== YSA1 – ADP-ribose pyrophosphatase in Saccharomyces cerevisiae [Q01976] ==

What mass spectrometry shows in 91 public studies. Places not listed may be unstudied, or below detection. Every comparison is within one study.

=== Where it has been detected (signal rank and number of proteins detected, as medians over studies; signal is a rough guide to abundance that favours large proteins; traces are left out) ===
- colonies [rank 640 of 2500 (1 study)]
- cultured cells [rank 780 of 2900 (84 studies, middle half 580 to 1000)]
- meiotic cells [rank 910 of 2600 (1 study)]

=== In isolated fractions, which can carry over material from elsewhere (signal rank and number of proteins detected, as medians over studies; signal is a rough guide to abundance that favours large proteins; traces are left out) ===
- cultured cells, cytosol [rank 560 of 2600 (1 study)]
- cultured cells, mitochondria [rank 630 of 2800 (1 study)]
- cultured cells, soluble fraction [rank 660 of 2700 (1 study)]

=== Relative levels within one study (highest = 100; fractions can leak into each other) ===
- fractions of cultured cells: whole 100, crude membranes 9, ER membranes, Rtn1 immunoisolation 8, carbonate-washed membranes 3
- fractions of cultured cells: 50 kDa filter retentate 100, 30 kDa filter retentate 37, 100 kDa filter retentate 27
- fractions of cultured cells: cytosol 100, 3,000 g pellet 53, 1,000 g pellet 42, 6,000 g pellet 26, down to 24,000 g pellet 16

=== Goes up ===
- 42 °C for 60 min vs 25 °C, Hsf1-depleted Msn2/4-deleted cells — Saccharomyces cerevisiae cells — 1.9x (n=3)
- 37 °C for 60 min vs 25 °C, Hsf1-depleted Msn2/4-deleted cells — Saccharomyces cerevisiae cells — 2.3x (n=3)
- desiccated and rehydrated soluble fraction vs total lysate — clarified lysate of Saccharomyces cerevisiae BY4742 cells from log-phase culture — 3.2x (n=3)
- prior heat shock vs no heat shock, 1 h glucose starvation — haploid Saccharomyces cerevisiae cells grown in SCD medium — 2x (n=4)
- prior heat shock vs no heat shock, 20 h glucose starvation — haploid Saccharomyces cerevisiae cells grown in SCD medium — 1.9x (n=4)

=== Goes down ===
- Cdc48 C115S mutant vs wild type, at 24 h of growth — Saccharomyces cerevisiae whole-cell lysates from liquid culture — 2.3x (n=4)
- atg13 deletion vs wild type, both under nitrogen starvation — Saccharomyces cerevisiae W303-derived yeast cells — 1.6x (n=3)
- atg13 pho81 double deletion vs wild type, both under nitrogen starvation — Saccharomyces cerevisiae W303-derived yeast cells — 1.7x (n=3)
- oleate vs glucose as carbon source — whole cells of Saccharomyces cerevisiae strain BY4741 — 1.5x (n=4)

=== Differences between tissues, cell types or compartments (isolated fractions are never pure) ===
- Elo3-isolated ER membranes vs whole cell lysate — Saccharomyces cerevisiae cells expressing Elo3 bait grown in SCD complete medium — 20x lower (n=3)
- Rtn1-isolated ER membranes vs whole cell lysate — Saccharomyces cerevisiae cells expressing Rtn1 bait grown in SCD complete medium — 13x lower (n=3)

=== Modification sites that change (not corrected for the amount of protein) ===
- S10 phosphorylation (Q01976): nitrogen starvation vs exponential growth, wild type — Saccharomyces cerevisiae wild-type cells grown in synthetic dextrose complete medium — 2x lower (n=6)